Phospholipase B-like (PLBD2), Equus caballus [F6X085]

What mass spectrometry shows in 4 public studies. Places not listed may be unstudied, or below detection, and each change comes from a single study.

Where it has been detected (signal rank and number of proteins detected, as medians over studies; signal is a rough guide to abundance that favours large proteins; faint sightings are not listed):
myofibroblasts [no. 400 of 3200 (1 study)]
seminal plasma [no. 320 of 550 (1 study)]
superficial digital flexor tendon [no. 1800 of 4600 (1 study)]
articular cartilage [no. 1500 of 3000 (1 study)]
deep digital flexor tendon [no. 1900 of 3900 (1 study)]
common digital extensor tendon [no. 2100 of 3800 (1 study)]